Y48B6A.1, Ribosome biogenesis protein BOP1 homolog in Caenorhabditis elegans

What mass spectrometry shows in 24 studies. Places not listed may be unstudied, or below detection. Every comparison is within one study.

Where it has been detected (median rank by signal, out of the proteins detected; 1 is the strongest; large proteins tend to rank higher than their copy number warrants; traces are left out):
* gonad	rank 410 of 2500 (1 study)
* whole animal	rank 840 of 4700 (4 studies, 660 to 1400)
* young adult	rank 980 of 4900 (3 studies, 710 to 1300)
* adult worm	rank 900 of 2100 (1 study)
* L4 larva	rank 1600 of 6000 (1 study)
* whole body	rank 1700 of 5200 (6 studies, 1300 to 2000)
* larva	rank 1500 of 3300 (1 study)
* whole organism	rank 1800 of 4100 (6 studies, 1200 to 2000)
* gravid adult	rank 2000 of 3400 (1 study)

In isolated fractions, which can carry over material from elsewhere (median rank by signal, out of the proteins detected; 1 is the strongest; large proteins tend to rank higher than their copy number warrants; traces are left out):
* whole animal, polysomes	rank 640 of 2900 (1 study)
* whole animal, insoluble fraction	rank 950 of 3900 (1 study)
* L4 larva, mitochondria	rank 1500 of 5900 (1 study)

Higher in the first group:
* whole daf-2(e1370) mutant Caenorhabditis elegans larvae; L3 larvae (exiting dauer) vs dauer larvae: quantified only in L3 larva (n=3)
* whole adult Caenorhabditis elegans worms fed E. coli HT115; ncl-1 RNAi vs control RNAi at adult day 2: 1.7× (n=5)
* whole adult Caenorhabditis elegans worms fed E. coli HT115; ncl-1 RNAi vs control RNAi at adult day 6: 2× (n=5)
* whole adult Caenorhabditis elegans worms fed E. coli HT115; ncl-1 RNAi vs control RNAi at adult day 12: 2.7× (n=5)

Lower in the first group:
* whole adult C. elegans worms; day 5 vs day 1 of adulthood, wild type: 1.6× (n=4)
* whole adult C. elegans worms; daf-2(e1370) vs wild type, both at day 15 of adulthood: 2× (n=4)
* whole adult Caenorhabditis elegans worms fed E. coli HT115; adult day 12 vs adult day 2, both control RNAi: 1.7× (n=5)

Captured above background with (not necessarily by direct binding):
* immunoprecipitates from wild-type Caenorhabditis elegans at day 5 of adulthood; anti-Lys48-linked polyubiquitin IP vs anti-FLAG control IP: quantified only in K48 polyUb IP (n=3)

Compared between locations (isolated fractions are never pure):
* Caenorhabditis elegans; gonad vs intestine, single-worm tissue: 24× higher (n=6)
* Caenorhabditis elegans; gonad vs intestine, tissue pooled from five worms: 3.9× higher (n=4)